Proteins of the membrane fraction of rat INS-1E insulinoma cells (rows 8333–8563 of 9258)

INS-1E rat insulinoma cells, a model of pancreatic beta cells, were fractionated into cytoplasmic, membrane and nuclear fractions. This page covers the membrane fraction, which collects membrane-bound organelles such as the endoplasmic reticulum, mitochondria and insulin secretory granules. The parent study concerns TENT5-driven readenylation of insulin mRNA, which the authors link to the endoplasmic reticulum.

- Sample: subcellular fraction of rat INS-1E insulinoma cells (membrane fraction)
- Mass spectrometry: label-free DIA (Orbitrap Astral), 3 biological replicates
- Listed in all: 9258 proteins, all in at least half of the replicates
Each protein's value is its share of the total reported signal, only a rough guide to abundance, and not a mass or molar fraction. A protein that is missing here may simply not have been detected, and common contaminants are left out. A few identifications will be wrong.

- Tspan33 – Tetraspanin  0.81 ppm
- Fkbp1b – Peptidyl-prolyl cis-trans isomerase FKBP1B  0.81 ppm
- Six4 – SIX homeobox 4  0.81 ppm
- Ccnd2 – G1/S-specific cyclin-D2  0.81 ppm
- C8h15orf61 – Similar to human chromosome 15 open reading frame 61  0.81 ppm
- Grhl1 – Grainyhead-like transcription factor 1  0.81 ppm
- Tenm4 – Teneurin-4  0.81 ppm
- Gmppa – Mannose-1-phosphate guanylyltransferase regulatory subunit alpha  0.81 ppm
- Trim44 – Tripartite motif-containing protein 44  0.8 ppm
- Nphp1 – Nephrocystin-1  0.8 ppm
- Carmil3 – Capping protein, Arp2/3 and myosin-I linker protein 3  0.8 ppm
- Capn15 – Calpain-15  0.8 ppm
- Prxl2b – Prostamide/prostaglandin F synthase  0.8 ppm
- Dynlt3 – Dynein light chain Tctex-type 3  0.8 ppm
- Larp6 – La ribonucleoprotein 6, translational regulator  0.8 ppm
- Fntb – Protein farnesyltransferase subunit beta  0.8 ppm
- L1cam – L1 cell adhesion molecule  0.8 ppm
- Ipp – Intracisternal A particle-promoted polypeptide  0.8 ppm
- Elf1 – E74 like ETS transcription factor 1  0.79 ppm
- Fbxw7 – F-box/WD repeat-containing protein 7  0.79 ppm
- ENSRNOG00000064080 – Friend virus susceptibility 1  0.79 ppm
- Tex9 – Testis expressed 9  0.79 ppm
- Dyrk2 – Dual specificity tyrosine-phosphorylation-regulated kinase 2  0.79 ppm
- Dmac2l – ATP synthase subunit s, mitochondrial  0.79 ppm
- Nit1 – Deaminated glutathione amidase  0.79 ppm
- Rpgr – X-linked retinitis pigmentosa GTPase regulator  0.79 ppm
- Chpt1 – Cholinephosphotransferase 1  0.79 ppm
- Ripk2 – Receptor-interacting serine/threonine-protein kinase 2  0.79 ppm
- Cux2 – Homeobox protein cut-like  0.79 ppm
- Alkbh1 – Nucleic acid dioxygenase ALKBH1  0.78 ppm
- Q6TXF0 – LINE-1 retrotransposable element ORF1 protein  0.78 ppm
- Bach1 – BTB domain and CNC homolog 1  0.78 ppm
- Arhgap8 – Rho GTPase activating protein 8  0.78 ppm
- Acvr1b – Activin receptor type-1B  0.78 ppm
- Dennd2b – DENN domain containing 2B  0.78 ppm
- Cenpk – Centromere protein K  0.77 ppm
- Tmem106c – Transmembrane protein 106C  0.77 ppm
- Arr3 – Arrestin-C  0.77 ppm
- Zdhhc4 – Palmitoyltransferase ZDHHC4  0.77 ppm
- Capsl – Calcyphosine-like  0.77 ppm
- Nfil3 – Nuclear factor interleukin-3-regulated protein  0.77 ppm
- Adap2 – Arf-GAP with dual PH domain-containing protein 2  0.77 ppm
- Rnf34 – E3 ubiquitin-protein ligase RNF34  0.76 ppm
- Gipc2 – PDZ domain-containing protein GIPC2  0.76 ppm
- Arsl – Steryl-sulfatase  0.76 ppm
- Pclaf – PCNA-associated factor  0.76 ppm
- Gria4 – Glutamate receptor  0.76 ppm
- Unc13a – Unc-13 homolog A  0.76 ppm
- Gck – Hexokinase-4  0.76 ppm
- Foxm1 – Forkhead box protein M1  0.76 ppm
- Derpc – Decreased expression in renal and prostate cancer protein  0.76 ppm
- Hoxb13 – Homeo box B13  0.75 ppm
- Sfi1 – SFI1 centrin binding protein  0.75 ppm
- Zfp386 – Zinc finger protein 386 (Kruppel-like)  0.75 ppm
- Rnf126 – RING-type E3 ubiquitin transferase  0.75 ppm
- Zfp445 – Zinc finger protein 445  0.75 ppm
- Scml4 – Scm polycomb group protein like 4  0.75 ppm
- 6430548M08Rikl – RIKEN cDNA 6430548M08 gene like  0.75 ppm
- S1pr2 – Sphingosine 1-phosphate receptor 2  0.75 ppm
- Tppp – Tubulin polymerization-promoting protein  0.75 ppm
- Hivep2 – HIVEP zinc finger 2  0.75 ppm
- Nus1 – Dehydrodolichyl diphosphate synthase complex subunit NUS1  0.74 ppm
- Chchd5 – Coiled-coil-helix-coiled-coil-helix domain containing 5  0.74 ppm
- Psmd10 – 26S proteasome non-ATPase regulatory subunit 10  0.74 ppm
- Ppm1d – Protein phosphatase, Mg2+/Mn2+ dependent, 1D  0.74 ppm
- Trnau1ap – tRNA selenocysteine 1-associated protein 1  0.74 ppm
- Ube2e3 – E2 ubiquitin-conjugating enzyme  0.74 ppm
- Fam210b – Family with sequence similarity 210, member B  0.74 ppm
- Birc5 – Baculoviral IAP repeat-containing protein 5  0.74 ppm
- Rnf157 – E3 ubiquitin ligase Rnf157  0.73 ppm
- Klf6 – Krueppel-like factor 6  0.73 ppm
- Mettl23 – Histone-arginine methyltransferase METTL23  0.73 ppm
- Socs2 – Suppressor of cytokine signaling 2  0.73 ppm
- Dffa – DNA fragmentation factor subunit alpha  0.73 ppm
- Irf3 – Interferon regulatory factor 3  0.73 ppm
- Pggt1b – Geranylgeranyl transferase type-1 subunit beta  0.73 ppm
- Myo9a – Unconventional myosin-IXa  0.73 ppm
- Rnd3 – Rho-related GTP-binding protein RhoE  0.73 ppm
- Srf – Serum response factor  0.73 ppm
- Mief2 – Mitochondrial dynamics protein MID49  0.73 ppm
- Pik3c2b – Phosphatidylinositol-4-phosphate 3-kinase, catalytic subunit type 2 beta  0.72 ppm
- Dlx6 – Homeobox protein DLX-6  0.72 ppm
- Zbtb12 – Ng35 protein  0.72 ppm
- Kctd9 – BTB/POZ domain-containing protein KCTD9  0.72 ppm
- Zcchc4 – rRNA N(6)-adenosine-methyltransferase ZCCHC4  0.72 ppm
- Aff3 – ALF transcription elongation factor 3  0.72 ppm
- ENSRNOG00000066526 – WD repeat domain 25  0.72 ppm
- Ulk3 – Serine/threonine-protein kinase ULK3  0.71 ppm
- Cir1 – Corepressor interacting with RBPJ 1  0.71 ppm
- Znf667 – Zinc finger protein 667  0.71 ppm
- Nckipsd – NCK interacting protein with SH3 domain  0.71 ppm
- Sesn1 – Sestrin 1  0.71 ppm
- Dact3 – Dishevelled-binding antagonist of beta-catenin 3  0.71 ppm
- Zfp398 – Zinc finger protein 398  0.71 ppm
- Slc5a6 – Sodium-dependent multivitamin transporter  0.71 ppm
- Rita1 – RBPJ-interacting and tubulin-associated protein 1  0.71 ppm
- Sncaip – Synuclein, alpha interacting protein  0.71 ppm
- Mmadhc – Cobalamin trafficking protein CblD  0.71 ppm
- Ube2r2 – Ubiquitin-conjugating enzyme E2R 2  0.7 ppm
- Bdp1 – B double prime 1, subunit of RNA polymerase III transcription initiation factor IIIB  0.7 ppm
- Plppr3 – Phospholipid phosphatase-related protein type 3  0.7 ppm
- Ttc9 – Tetratricopeptide repeat domain 9  0.7 ppm
- Tusc2 – Tumor suppressor 2, mitochondrial calcium regulator  0.7 ppm
- Traf5 – TNF receptor-associated factor  0.7 ppm
- Elmo1 – Engulfment and cell motility 1  0.7 ppm
- Bin3 – Bridging integrator 3  0.69 ppm
- Ska1 – SKA complex subunit 1  0.69 ppm
- Pnpla4 – Patatin like phospholipase domain containing 4  0.69 ppm
- Pinx1 – PIN2/TERF1-interacting telomerase inhibitor 1  0.69 ppm
- Col1a1 – Collagen alpha-1(I) chain  0.69 ppm
- Swt1 – Transcriptional protein SWT1  0.69 ppm
- Pnpla2 – Patatin-like phospholipase domain-containing protein 2  0.68 ppm
- Kiaa1958 – KIAA1958 homolog  0.68 ppm
- Pmf1 – Polyamine-modulated factor 1  0.68 ppm
- Trim62 – Tripartite motif-containing 62  0.68 ppm
- Scnm1 – Sodium channel modifier 1  0.68 ppm
- Cfap36 – Cilia- and flagella-associated protein 36  0.68 ppm
- Mtmr4 – phosphatidylinositol-3,5-bisphosphate 3-phosphatase  0.68 ppm
- Cenph – Centromere protein H  0.68 ppm
- Tspan4 – Tetraspanin-4  0.68 ppm
- Rad23a – UV excision repair protein RAD23  0.67 ppm
- Chst12 – Carbohydrate sulfotransferase  0.67 ppm
- Plekhf2 – Pleckstrin homology domain-containing family F member 2  0.67 ppm
- Marchf8 – RING-type E3 ubiquitin transferase  0.67 ppm
- Snapc3 – snRNA-activating protein complex subunit 3  0.67 ppm
- Zc2hc1a – Zinc finger C2HC domain-containing protein 1A  0.67 ppm
- Olfml1 – Olfactomedin-like protein 1  0.67 ppm
- Adgra3 – Adhesion G protein-coupled receptor A3  0.67 ppm
- Rnf25 – Ring finger protein 25  0.67 ppm
- Akt1s1 – AKT1 substrate 1  0.67 ppm
- Armc9 – LisH domain-containing protein ARMC9  0.67 ppm
- Fam163b – Family with sequence similarity 163, member B  0.67 ppm
- Nfkb2 – Nuclear factor NF-kappa-B p100 subunit  0.67 ppm
- Nradd – Death domain-containing membrane protein NRADD  0.66 ppm
- Bicdl1 – BICD family like cargo adaptor 1  0.66 ppm
- Zfp119bl – Zinc finger protein 119b like  0.66 ppm
- Kcnab3 – Voltage-gated potassium channel subunit beta-3  0.66 ppm
- Sik2 – non-specific serine/threonine protein kinase  0.66 ppm
- Ogfrl1 – Opioid growth factor receptor-like protein 1  0.66 ppm
- Rad54l – RAD54 like  0.65 ppm
- Usp37 – Ubiquitin carboxyl-terminal hydrolase  0.65 ppm
- Prmt2 – Protein arginine methyltransferase 2  0.65 ppm
- Katnbl1 – Katanin regulatory subunit B1 like 1  0.65 ppm
- E4f1 – Transcription factor E4F1  0.65 ppm
- Lrrc14 – Leucine-rich repeat-containing protein 14  0.65 ppm
- Mpzl1 – Myelin protein zero-like protein 1  0.65 ppm
- Col4a1 – Collagen type IV alpha 1 chain  0.65 ppm
- Eln – Elastin  0.64 ppm
- Polr1h – DNA-directed RNA polymerase I subunit RPA12  0.64 ppm
- Slc1a2 – Excitatory amino acid transporter 2  0.64 ppm
- Clspn – Claspin  0.64 ppm
- Tmem141 – Transmembrane protein 141  0.64 ppm
- Ttll7 – Tubulin tyrosine ligase like 7  0.64 ppm
- Socs7 – Suppressor of cytokine signaling 7  0.64 ppm
- Ogfod1 – Prolyl 3-hydroxylase OGFOD1  0.64 ppm
- Usb1 – U6 snRNA phosphodiesterase 1  0.64 ppm
- Aspm – Assembly factor for spindle microtubules  0.63 ppm
- Klhl13 – Kelch-like family member 13  0.63 ppm
- Herc3 – HECT and RLD domain containing E3 ubiquitin protein ligase 3  0.63 ppm
- Srebf1 – Sterol regulatory element-binding protein 1  0.63 ppm
- Gabrd – Gamma-aminobutyric acid receptor subunit delta  0.63 ppm
- Cdca3 – Cell division cycle-associated protein 3  0.63 ppm
- Armt1 – Damage-control phosphatase ARMT1  0.62 ppm
- Nlrp1b – NLR family, pyrin domain containing 1B  0.62 ppm
- Rnf19a – RBR-type E3 ubiquitin transferase  0.62 ppm
- Tk1 – Thymidine kinase  0.62 ppm
- Ap5s1 – Adaptor related protein complex 5 subunit sigma 1  0.62 ppm
- Galt – Galactose-1-phosphate uridylyltransferase  0.62 ppm
- Elfn2 – Extracellular leucine-rich repeat and fibronectin type III domain containing 2  0.62 ppm
- Asmtl – Acetylserotonin O-methyltransferase-like  0.61 ppm
- Map3k1 – Mitogen-activated protein kinase kinase kinase 1  0.61 ppm
- Agap2 – Arf-GAP with GTPase, ANK repeat and PH domain-containing protein 2  0.61 ppm
- Nsun6 – NOP2/Sun RNA methyltransferase 6  0.61 ppm
- Spa17 – Sperm surface protein Sp17  0.61 ppm
- Prxl2c – Peroxiredoxin like 2C  0.61 ppm
- Desi2 – Deubiquitinase DESI2  0.61 ppm
- Ift46 – Intraflagellar transport protein 46 homolog  0.61 ppm
- Map3k13 – Mitogen-activated protein kinase kinase kinase 13  0.61 ppm
- Nfatc3 – Nuclear factor of activated T-cells, cytoplasmic 3  0.61 ppm
- Lpin2 – phosphatidate phosphatase  0.61 ppm
- Taf13 – Transcription initiation factor TFIID subunit 13  0.61 ppm
- Plcl1 – Inactive phospholipase C-like protein 1  0.61 ppm
- Apbb2 – Amyloid beta precursor protein binding family B member 2  0.61 ppm
- Cyp2d4 – Cytochrome P450 2D4  0.6 ppm
- Aida – Axin interactor, dorsalization associated  0.6 ppm
- A0ABK0M5Q1 – Lamina-associated polypeptide 2 alpha C-terminal domain-containing protein  0.6 ppm
- Fkbpl – FK506-binding protein-like  0.6 ppm
- Btbd9 – BTB/POZ domain-containing protein 9  0.6 ppm
- Aagab – Alpha- and gamma-adaptin-binding protein p34  0.6 ppm
- Blnk – B-cell linker protein  0.6 ppm
- Oma1 – Metalloendopeptidase OMA1, mitochondrial  0.6 ppm
- Szrd1 – SUZ RNA-binding domain-containing  0.6 ppm
- Pcyt1b – choline-phosphate cytidylyltransferase  0.59 ppm
- Hspb2 – Heat shock protein family B (small) member 2  0.59 ppm
- Tdp1 – Tyrosyl-DNA phosphodiesterase 1  0.59 ppm
- Rrn3 – RRN3 homolog, RNA polymerase I transcription factor  0.59 ppm
- Il6r – Interleukin 6 receptor  0.59 ppm
- Tbc1d25 – TBC1 domain family, member 25  0.59 ppm
- Als2 – Alsin  0.59 ppm
- Xpa – XPA, DNA damage recognition and repair factor  0.59 ppm
- Zbtb5 – Zinc finger and BTB domain-containing protein 5  0.59 ppm
- Thap1 – THAP domain-containing protein 1  0.59 ppm
- Ndfip2 – Nedd4 family interacting protein 2  0.58 ppm
- Polr2m – DNA-directed RNA polymerase II subunit GRINL1A  0.58 ppm
- Spata2 – Spermatogenesis-associated protein 2  0.58 ppm
- Tnip1 – TNFAIP3 interacting protein 1  0.58 ppm
- Man1c1 – alpha-1,2-Mannosidase  0.58 ppm
- Zscan25 – Zinc finger and SCAN domain containing 25  0.58 ppm
- Paat – ATPase PAAT  0.58 ppm
- Thra – Thyroid hormone receptor alpha  0.58 ppm
- Kif5a – Kinesin family member 5A  0.58 ppm
- Gli4 – GLI family zinc finger 4  0.57 ppm
- Pogk – Pogo transposable element derived with KRAB domain  0.57 ppm
- Espn – Espin  0.57 ppm
- Zkscan4 – Zinc finger protein 307  0.57 ppm
- Txnl4b – Thioredoxin-like protein  0.57 ppm
- Arsg – Arylsulfatase G  0.57 ppm
- Rad54l2 – RAD54 like 2  0.57 ppm
- Ireb2 – Iron-responsive element-binding protein 2  0.57 ppm
- Wnk4 – Serine/threonine-protein kinase WNK4  0.57 ppm
- Tfe3 – Transcription factor binding to IGHM enhancer 3  0.57 ppm
- Pgap2 – Acyltransferase PGAP2  0.57 ppm
- B4galnt3 – Beta-1,4-N-acetylgalactosaminyltransferase  0.56 ppm
- Pi15 – Peptidase inhibitor 15  0.56 ppm
- Azi2 – 5-azacytidine-induced protein 2  0.56 ppm
- Zfp1007l2 – Zinc finger protein 1007 like 2  0.56 ppm
- Pea15 – Astrocytic phosphoprotein PEA-15  0.56 ppm
- Fbxo25 – F-box only protein 25  0.56 ppm
- Cdc7 – Cell division cycle 7-related protein kinase  0.56 ppm
- Serpine1 – Plasminogen activator inhibitor 1  0.56 ppm
- Cacng7 – Voltage-dependent calcium channel gamma-7 subunit  0.56 ppm